== Trypanosoma cruzi C4B63_6g532 – Saccharopine dehydrogenase NADP binding domain-containing protein ==

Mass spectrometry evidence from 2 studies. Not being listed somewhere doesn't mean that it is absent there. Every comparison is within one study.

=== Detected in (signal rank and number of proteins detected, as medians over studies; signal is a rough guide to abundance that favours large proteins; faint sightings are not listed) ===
trypomastigotes	no. 450 of 2300 (1 study)
cultured cells	no. 870 of 3200 (1 study)
cultured cells (Trypanosoma cruzi with Rattus norvegicus)	no. 1300 of 3100 (1 study)

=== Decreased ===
metacyclic trypomastigotes vs epimastigotes — Trypanosoma cruzi Sylvio X10 metacyclic trypomastigotes purified from culture vs Trypanosoma cruzi Sylvio X10 epimastigotes from axenic culture — 1.3× (n=4)
amastigotes vs epimastigotes — Trypanosoma cruzi Sylvio X10 amastigotes purified from infected H9-C2 cardiomyocyte cultures vs Trypanosoma cruzi Sylvio X10 epimastigotes from axenic culture — 1.8× (n=4)
cell-derived trypomastigotes vs epimastigotes — Trypanosoma cruzi Sylvio X10 cell culture-derived trypomastigotes from infected H9-C2 cardiomyocyte cultures vs Trypanosoma cruzi Sylvio X10 epimastigotes from axenic culture — 2.1× (n=4)